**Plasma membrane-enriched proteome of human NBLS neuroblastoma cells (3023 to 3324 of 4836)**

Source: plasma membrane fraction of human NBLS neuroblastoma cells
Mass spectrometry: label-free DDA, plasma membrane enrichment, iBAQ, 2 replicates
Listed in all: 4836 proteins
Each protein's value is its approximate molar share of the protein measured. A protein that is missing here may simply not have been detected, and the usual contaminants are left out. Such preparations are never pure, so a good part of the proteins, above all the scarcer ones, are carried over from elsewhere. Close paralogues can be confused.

| rank | gene | abundance (ppm) | seen in |
| --- | --- | --- | --- |
| 3023 | ARHGAP17 | 8.2 | 2/2 |
| 3024 | CLSTN3 | 8.2 | 2/2 |
| 3025 | PDF | 8.2 | 2/2 |
| 3026 | NEU3 | 8.2 | 2/2 |
| 3027 | ELOVL6 | 8.1 | 2/2 |
| 3028 | WDR11 | 8.1 | 2/2 |
| 3029 | UQCC1 | 8.1 | 2/2 |
| 3030 | CPSF6 | 8.1 | 2/2 |
| 3031 | MOV10 | 8.1 | 2/2 |
| 3032 | FRS2 | 8.1 | 2/2 |
| 3033 | RAB24 | 8.1 | 2/2 |
| 3034 | RABL6 | 8.1 | 2/2 |
| 3035 | TIMMDC1 | 8.1 | 2/2 |
| 3036 | TOP2B | 8.1 | 2/2 |
| 3037 | ZNF578/ZNF808 | 8.1 | 1/2 |
| 3038 | NTMT1 | 8.1 | 2/2 |
| 3039 | PURB | 8 | 2/2 |
| 3040 | CAB39 | 8 | 2/2 |
| 3041 | NIT2 | 8 | 2/2 |
| 3042 | LPP | 8 | 2/2 |
| 3043 | ITGA9 | 8 | 2/2 |
| 3044 | CACNB3 | 8 | 2/2 |
| 3045 | KDM1A | 8 | 2/2 |
| 3046 | NEU1 | 8 | 2/2 |
| 3047 | SQLE | 8 | 2/2 |
| 3048 | GJC1 | 8 | 2/2 |
| 3049 | PLPP1 | 8 | 2/2 |
| 3050 | GRIK3 | 7.9 | 2/2 |
| 3051 | PTPRN2 | 7.9 | 2/2 |
| 3052 | TRIL | 7.9 | 2/2 |
| 3053 | FAM174A | 7.9 | 1/2 |
| 3054 | SARNP | 7.9 | 1/2 |
| 3055 | NUP35 | 7.9 | 2/2 |
| 3056 | C9orf72 | 7.9 | 1/2 |
| 3057 | RAI14 | 7.9 | 1/2 |
| 3058 | B3GALT6 | 7.9 | 2/2 |
| 3059 | MYO18A | 7.9 | 2/2 |
| 3060 | VKORC1L1 | 7.8 | 2/2 |
| 3061 | AAK1 | 7.8 | 2/2 |
| 3062 | CMTR1 | 7.8 | 2/2 |
| 3063 | ARPP19 | 7.8 | 1/2 |
| 3064 | PPP3CB | 7.8 | 2/2 |
| 3065 | PCK2 | 7.8 | 2/2 |
| 3066 | SCFD2 | 7.8 | 2/2 |
| 3067 | EIF4EBP1 | 7.7 | 1/2 |
| 3068 | GTPBP1 | 7.7 | 2/2 |
| 3069 | GLCE | 7.7 | 2/2 |
| 3070 | DHRS1 | 7.7 | 2/2 |
| 3071 | KCNK9 | 7.7 | 2/2 |
| 3072 | LANCL2 | 7.7 | 2/2 |
| 3073 | TXNRD1 | 7.7 | 2/2 |
| 3074 | KATNB1 | 7.7 | 2/2 |
| 3075 | ATXN2L | 7.7 | 2/2 |
| 3076 | LSM12 | 7.6 | 1/2 |
| 3077 | PARL | 7.6 | 2/2 |
| 3078 | AGRN | 7.6 | 2/2 |
| 3079 | CDK16 | 7.6 | 2/2 |
| 3080 | H2BC21/H2BC3/H2BC17/… | 7.6 | 1/2 |
| 3081 | SNRPN/SNRPB | 7.6 | 2/2 |
| 3082 | NTRK1 | 7.6 | 2/2 |
| 3083 | SMPD1 | 7.6 | 2/2 |
| 3084 | TMEM132E | 7.6 | 2/2 |
| 3085 | RHBDD1 | 7.6 | 1/2 |
| 3086 | PLEKHG3 | 7.6 | 2/2 |
| 3087 | SPRED1 | 7.6 | 2/2 |
| 3088 | VPS13A | 7.6 | 2/2 |
| 3089 | HMG20A | 7.6 | 2/2 |
| 3090 | RPS6KA3 | 7.6 | 2/2 |
| 3091 | TRAPPC9 | 7.5 | 2/2 |
| 3092 | NCS1 | 7.5 | 2/2 |
| 3093 | CCNDBP1 | 7.5 | 2/2 |
| 3094 | RDX | 7.5 | 2/2 |
| 3095 | CMAS | 7.5 | 2/2 |
| 3096 | CDKAL1 | 7.5 | 2/2 |
| 3097 | TBC1D20 | 7.5 | 2/2 |
| 3098 | SLMAP | 7.5 | 2/2 |
| 3099 | POGLUT2 | 7.5 | 2/2 |
| 3100 | IFNGR1 | 7.5 | 2/2 |
| 3101 | PRKACB | 7.4 | 2/2 |
| 3102 | AP3B1 | 7.4 | 2/2 |
| 3103 | TIA1 | 7.4 | 1/2 |
| 3104 | AGAP1 | 7.4 | 2/2 |
| 3105 | PTPRR | 7.4 | 2/2 |
| 3106 | TCERG1 | 7.4 | 2/2 |
| 3107 | CUL4A | 7.4 | 2/2 |
| 3108 | MAPT | 7.4 | 2/2 |
| 3109 | RAB11FIP5 | 7.4 | 2/2 |
| 3110 | TPCN1 | 7.3 | 2/2 |
| 3111 | PCSK2 | 7.3 | 2/2 |
| 3112 | ITGA3 | 7.3 | 2/2 |
| 3113 | PAQR7 | 7.3 | 2/2 |
| 3114 | UTP6 | 7.3 | 1/2 |
| 3115 | NAA15 | 7.3 | 2/2 |
| 3116 | CTBP2 | 7.2 | 2/2 |
| 3117 | AMFR | 7.2 | 2/2 |
| 3118 | FAM98A | 7.2 | 2/2 |
| 3119 | COA7 | 7.2 | 2/2 |
| 3120 | SVOP | 7.2 | 2/2 |
| 3121 | STAMBP | 7.2 | 2/2 |
| 3122 | TRAPPC10 | 7.2 | 2/2 |
| 3123 | PTBP3 | 7.2 | 2/2 |
| 3124 | XPO7 | 7.2 | 2/2 |
| 3125 | DOCK6 | 7.1 | 2/2 |
| 3126 | PAK1 | 7.1 | 2/2 |
| 3127 | AP1AR | 7.1 | 2/2 |
| 3128 | ABCB10 | 7.1 | 1/2 |
| 3129 | PDS5A | 7.1 | 2/2 |
| 3130 | XRN2 | 7.1 | 2/2 |
| 3131 | FAM219B | 7.1 | 2/2 |
| 3132 | MAGEB1 | 7.1 | 2/2 |
| 3133 | EXOC8 | 7.1 | 2/2 |
| 3134 | C17orf75 | 7.1 | 2/2 |
| 3135 | JMY | 7.1 | 1/2 |
| 3136 | TRPM7 | 7.1 | 2/2 |
| 3137 | SPR | 7.1 | 2/2 |
| 3138 | NAALAD2 | 7.1 | 1/2 |
| 3139 | RRP12 | 7.1 | 2/2 |
| 3140 | ACAT1 | 7 | 2/2 |
| 3141 | GSTM2 | 7 | 2/2 |
| 3142 | SEPTIN3 | 7 | 2/2 |
| 3143 | OLFM1 | 7 | 2/2 |
| 3144 | IFIT5 | 7 | 2/2 |
| 3145 | SLC9B2 | 7 | 2/2 |
| 3146 | MICAL1 | 7 | 2/2 |
| 3147 | FAM234B | 7 | 2/2 |
| 3148 | ETFA | 7 | 2/2 |
| 3149 | ICA1 | 7 | 2/2 |
| 3150 | TBC1D10B | 7 | 2/2 |
| 3151 | NCKAP5L | 7 | 1/2 |
| 3152 | PIGQ | 7 | 2/2 |
| 3153 | COX15 | 7 | 2/2 |
| 3154 | UGCG | 7 | 2/2 |
| 3155 | PPP6R3 | 7 | 2/2 |
| 3156 | GSPT2 | 7 | 2/2 |
| 3157 | LIG3 | 7 | 2/2 |
| 3158 | PRKD2 | 7 | 2/2 |
| 3159 | SYAP1 | 7 | 2/2 |
| 3160 | ST6GALNAC4 | 6.9 | 2/2 |
| 3161 | LUC7L3 | 6.9 | 2/2 |
| 3162 | EXOSC2 | 6.9 | 2/2 |
| 3163 | ACTR3B | 6.9 | 2/2 |
| 3164 | PIP4K2A | 6.9 | 2/2 |
| 3165 | GCC1 | 6.9 | 1/2 |
| 3166 | CNN2 | 6.9 | 2/2 |
| 3167 | PBXIP1 | 6.9 | 2/2 |
| 3168 | CRYBG3 | 6.9 | 1/2 |
| 3169 | DOHH | 6.9 | 1/2 |
| 3170 | EXOC2 | 6.8 | 2/2 |
| 3171 | RUNDC1 | 6.8 | 2/2 |
| 3172 | FAF1 | 6.8 | 2/2 |
| 3173 | KPNA1 | 6.8 | 2/2 |
| 3174 | DFFA | 6.8 | 2/2 |
| 3175 | VPS26C | 6.8 | 2/2 |
| 3176 | HACL1 | 6.8 | 2/2 |
| 3177 | NDRG1 | 6.8 | 2/2 |
| 3178 | SYMPK | 6.8 | 2/2 |
| 3179 | NFASC | 6.8 | 2/2 |
| 3180 | ARRB2 | 6.8 | 2/2 |
| 3181 | CD2BP2 | 6.8 | 2/2 |
| 3182 | PLEKHA1 | 6.8 | 2/2 |
| 3183 | BIN1 | 6.7 | 2/2 |
| 3184 | BAIAP2 | 6.7 | 2/2 |
| 3185 | PCDHA6/PCDHA8 | 6.7 | 2/2 |
| 3186 | RAB31 | 6.7 | 2/2 |
| 3187 | NDUFAF1 | 6.7 | 2/2 |
| 3188 | GNL1 | 6.7 | 2/2 |
| 3189 | MPP3 | 6.7 | 2/2 |
| 3190 | NOP2 | 6.7 | 2/2 |
| 3191 | EBNA1BP2 | 6.7 | 2/2 |
| 3192 | TUBA1C | 6.7 | 2/2 |
| 3193 | GLTP | 6.7 | 2/2 |
| 3194 | MRPL37 | 6.7 | 2/2 |
| 3195 | KIF26B | 6.7 | 2/2 |
| 3196 | PAAF1 | 6.6 | 2/2 |
| 3197 | LARS2 | 6.6 | 1/2 |
| 3198 | DMAC1 | 6.6 | 1/2 |
| 3199 | CNOT7 | 6.6 | 2/2 |
| 3200 | HDHD2 | 6.6 | 2/2 |
| 3201 | TNFRSF10B | 6.6 | 2/2 |
| 3202 | TMEM121B | 6.6 | 2/2 |
| 3203 | USP9X | 6.6 | 2/2 |
| 3204 | CSK | 6.6 | 2/2 |
| 3205 | THOP1 | 6.6 | 2/2 |
| 3206 | SMARCC1 | 6.6 | 2/2 |
| 3207 | XKR5 | 6.5 | 2/2 |
| 3208 | B4GALT5 | 6.5 | 2/2 |
| 3209 | PABPN1 | 6.5 | 2/2 |
| 3210 | LRRN3 | 6.5 | 2/2 |
| 3211 | SLC26A11 | 6.5 | 1/2 |
| 3212 | B3GALNT1 | 6.5 | 2/2 |
| 3213 | FMNL3 | 6.5 | 2/2 |
| 3214 | RBM22 | 6.5 | 1/2 |
| 3215 | SLC45A4 | 6.5 | 2/2 |
| 3216 | SMARCB1 | 6.4 | 1/2 |
| 3217 | DNAJC7 | 6.4 | 2/2 |
| 3218 | RMND1 | 6.4 | 2/2 |
| 3219 | HNRNPUL2 | 6.4 | 2/2 |
| 3220 | RAB15 | 6.4 | 1/2 |
| 3221 | ARHGAP35 | 6.4 | 2/2 |
| 3222 | DPY19L1 | 6.4 | 2/2 |
| 3223 | NUBP1 | 6.4 | 2/2 |
| 3224 | GRIPAP1 | 6.4 | 2/2 |
| 3225 | CCPG1 | 6.4 | 2/2 |
| 3226 | USP22 | 6.4 | 2/2 |
| 3227 | EIF4E2 | 6.4 | 2/2 |
| 3228 | HMGCS1 | 6.4 | 2/2 |
| 3229 | TMEM248 | 6.4 | 2/2 |
| 3230 | SPAG9 | 6.4 | 2/2 |
| 3231 | SRP54 | 6.4 | 2/2 |
| 3232 | TRA2B | 6.4 | 2/2 |
| 3233 | NRXN2 | 6.3 | 1/2 |
| 3234 | PGP | 6.3 | 2/2 |
| 3235 | SLC25A17 | 6.3 | 2/2 |
| 3236 | HDHD5 | 6.3 | 2/2 |
| 3237 | ACBD5 | 6.3 | 2/2 |
| 3238 | HSD17B7 | 6.3 | 1/2 |
| 3239 | ARHGEF1 | 6.3 | 2/2 |
| 3240 | SRRT | 6.3 | 2/2 |
| 3241 | STON2 | 6.3 | 2/2 |
| 3242 | PDHA1 | 6.3 | 2/2 |
| 3243 | MAPK8 | 6.3 | 2/2 |
| 3244 | DNM3 | 6.3 | 2/2 |
| 3245 | PABPC4 | 6.3 | 2/2 |
| 3246 | GPN1 | 6.3 | 1/2 |
| 3247 | NCEH1 | 6.3 | 2/2 |
| 3248 | FXR2 | 6.3 | 2/2 |
| 3249 | PBRM1 | 6.3 | 1/2 |
| 3250 | TIMP1 | 6.3 | 2/2 |
| 3251 | CHMP4A | 6.3 | 2/2 |
| 3252 | MARK2 | 6.3 | 2/2 |
| 3253 | WDR48 | 6.3 | 2/2 |
| 3254 | EXOSC1 | 6.3 | 1/2 |
| 3255 | TRIP10 | 6.3 | 2/2 |
| 3256 | CLIP3 | 6.2 | 2/2 |
| 3257 | MPRIP | 6.2 | 2/2 |
| 3258 | PROCR | 6.2 | 2/2 |
| 3259 | GJD2 | 6.2 | 1/2 |
| 3260 | TLNRD1 | 6.2 | 2/2 |
| 3261 | CCDC51 | 6.2 | 2/2 |
| 3262 | TMEM126A | 6.2 | 1/2 |
| 3263 | PICK1 | 6.2 | 1/2 |
| 3264 | SDC3 | 6.2 | 2/2 |
| 3265 | EIF2B5 | 6.2 | 2/2 |
| 3266 | DNAJB14 | 6.2 | 2/2 |
| 3267 | TUBA4A | 6.2 | 1/2 |
| 3268 | DNAJB6 | 6.2 | 1/2 |
| 3269 | GNL3 | 6.2 | 2/2 |
| 3270 | MCU | 6.2 | 2/2 |
| 3271 | FAM98B | 6.2 | 2/2 |
| 3272 | PPP4C | 6.1 | 2/2 |
| 3273 | EPN2 | 6.1 | 2/2 |
| 3274 | B3GNT2 | 6.1 | 1/2 |
| 3275 | MFN1 | 6.1 | 2/2 |
| 3276 | DNAJC16 | 6.1 | 2/2 |
| 3277 | UBE2T | 6.1 | 1/2 |
| 3278 | RHOT1 | 6.1 | 2/2 |
| 3279 | SEMA4B | 6.1 | 2/2 |
| 3280 | AASDHPPT | 6.1 | 2/2 |
| 3281 | POLR1C | 6.1 | 2/2 |
| 3282 | GSN | 6.1 | 2/2 |
| 3283 | RETSAT | 6.1 | 2/2 |
| 3284 | OSBPL3 | 6.1 | 2/2 |
| 3285 | SPAST | 6.1 | 2/2 |
| 3286 | TNPO2 | 6.1 | 2/2 |
| 3287 | CNOT8 | 6.1 | 2/2 |
| 3288 | DUSP12 | 6 | 2/2 |
| 3289 | ZRANB2 | 6 | 2/2 |
| 3290 | NELFB | 6 | 2/2 |
| 3291 | CDV3 | 6 | 2/2 |
| 3292 | CTNNBL1 | 6 | 2/2 |
| 3293 | PSPH | 6 | 1/2 |
| 3294 | GPRC5B | 6 | 2/2 |
| 3295 | RPA1 | 6 | 2/2 |
| 3296 | CUL2 | 6 | 2/2 |
| 3297 | CSNK1E | 6 | 2/2 |
| 3298 | POFUT2 | 6 | 2/2 |
| 3299 | HMMR | 6 | 1/2 |
| 3300 | POLA2 | 5.9 | 2/2 |
| 3301 | EIF1AD | 5.9 | 2/2 |
| 3302 | HUWE1 | 5.9 | 2/2 |
| 3303 | ENDOD1 | 5.9 | 2/2 |
| 3304 | FGFR2 | 5.9 | 2/2 |
| 3305 | GDAP2 | 5.9 | 2/2 |
| 3306 | RRP1B | 5.9 | 2/2 |
| 3307 | SLK | 5.9 | 2/2 |
| 3308 | PTPRK | 5.9 | 2/2 |
| 3309 | SEPTIN8 | 5.9 | 1/2 |
| 3310 | PDE2A | 5.9 | 2/2 |
| 3311 | RSU1 | 5.8 | 2/2 |
| 3312 | COL6A1 | 5.8 | 2/2 |
| 3313 | SMAD2 | 5.8 | 2/2 |
| 3314 | ANKIB1 | 5.8 | 2/2 |
| 3315 | MRPL38 | 5.8 | 2/2 |
| 3316 | TBPL1 | 5.8 | 1/2 |
| 3317 | PIGG | 5.8 | 2/2 |
| 3318 | ZNRF1 | 5.8 | 2/2 |
| 3319 | MRPL3 | 5.8 | 2/2 |
| 3320 | ADAR | 5.8 | 2/2 |
| 3321 | TBCC | 5.8 | 1/2 |
| 3322 | CRLF3 | 5.8 | 2/2 |
| 3323 | SULF2 | 5.8 | 2/2 |
| 3324 | CAMK1D | 5.8 | 2/2 |